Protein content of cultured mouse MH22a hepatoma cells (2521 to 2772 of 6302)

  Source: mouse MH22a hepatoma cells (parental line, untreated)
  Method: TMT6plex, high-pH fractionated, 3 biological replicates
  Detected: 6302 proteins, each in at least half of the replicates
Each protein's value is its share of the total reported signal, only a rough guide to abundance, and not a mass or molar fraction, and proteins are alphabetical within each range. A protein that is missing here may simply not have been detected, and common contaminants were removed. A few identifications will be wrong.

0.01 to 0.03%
  A0A140T8K6 – 60S ribosomal protein L36
  Abraxas2
  Acbd5
  Actr8
  Acy1
  Adrm1b
  Agap1
  Ahdc1
  Aim2
  Akap12
  Alkbh5
  Anxa11
  Araf
  Arhgap12
  Arhgef40
  Arid1b
  Armc6
  Armt1
  Ascc1
  Atpaf1
  Baiap2
  Bcl2l13
  Bgn
  Bnip2
  Brd2
  Brd7
  Carmil1
  Casc3
  Ccdc124
  Ccdc186
  Cdk12
  Cdk9
  Cenpv
  Chkb
  Chm
  Cisd2
  Cmas
  Cmtm4
  Col12a1
  Cops5
  Cops7a
  Cr1l
  Csnk1a1
  Ctsa
  Dctn6
  Diaph2
  Dph1
  Dpp9
  Elp4
  Emsy
  Ergic3
  Ethe1
  Exosc7
  Fam76b
  Flot2
  Fndc3a
  Glb1
  Gmpr2
  Gng5
  Gstcd
  Hat1
  Hook1
  Imp4
  Inpp5d
  Ipo13
  Ivd
  Kdm6a
  Khdc4
  L3hypdh
  Larp7
  Leng8
  Lrrc8a
  Lsp1
  Maea
  Man2b1
  Man2c1
  Map3k20
  Map7d1
  Mapkapk2
  Mb21d2
  Mboat7
  Med6
  Mepce
  Mettl3
  Mfge8
  Micu1
  Mpp7
  Mras
  Mroh1
  Mrps7
  Mtrr
  Nav3
  Ncaph2
  Ndufa6
  Nfs1
  Nif3l1
  Nsmce3
  Nudcd2
  Nudt12
  Numb
  Nup35
  Palld
  Parg
  Pdhx
  Phrf1
  Pin4
  Pip4k2c
  Plekhg3
  Pls1
  Pmvk
  Poglut1
  Pold2
  Ppp2r5a
  Prag1
  Prdx2
  Prdx3
  Ptbp2
  Ptgs2
  Ptms
  Q91WD4
  Rabgef1
  Ralbp1
  Ranbp10
  Recql
  Rpl7l1
  Rps15
  Sbf1
  Scaf1
  Sec11a
  Slc1a4
  Slc20a2
  Slc25a1
  Smad3
  Smad4
  Smarca2
  Smn1
  Smndc1
  Spg7
  Spr
  Tacc2
  Tbc1d17
  Tbc1d2b
  Tgfb3
  Timm10
  Tmcc3
  Tmco1
  Tmed7
  Tmem209
  Trappc12
  Trmt2a
  Tubgcp5
  Uchl5
  Uimc1
  Vps16
  Vwa8
  Washc1
  Wipf3
  Ythdf1
  Ythdf3
  Zfyve21
  Zng1

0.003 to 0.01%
  Abhd12
  Acot13
  Akap11
  Alyref
  Arl6ip5
  Bbx
  C2cd5
  Cab39l
  Cavin1
  Cd151
  Cdk6
  Chmp2b
  Chmp4b
  Cnn2
  Cnot9
  Cpsf3l
  Crat
  Crtc1
  Csrp2
  Ddhd1
  Dtd2
  Ect2
  Emd
  Epm2aip1
  Eps15l1
  Fam114a2
  Fam136a
  Fhl3
  Fhod1
  Hspbp1
  Ikbkb
  Ints6
  Itgb5
  Jmjd1c
  Kif1c
  Kifbp
  Limk2
  Map2k2
  Map2k3
  Mcm3ap
  Mgst1
  Mrpl17
  Mvd
  Mysm1
  Nagk
  Ncor1
  Npat
  Ogfod3
  Papola
  Phf2
  Poldip3
  Ppp1cb
  Ppp1r13b
  Prkag1
  Prpsap2
  Psmb9
  Q91V76
  Qrsl1
  Rab11fip1
  Rab18
  Rab2a
  Rab8b
  Rbm45
  Rbm5
  Rcn2
  Rps25
  Rufy1
  Sel1l
  Slc1a5
  Slc33a1
  Smcr8
  Srek1
  Stag1
  Stat3
  Strn
  Suclg1
  Tex2
  Thoc7
  Tm9sf4
  Trappc9
  Tsnax
  Ublcp1
  Ubxn1
  Ufd1
  Usp34
  Vta1
  Wdfy1
  Wdfy3
  Wdr91
  Zcchc9
  Zwint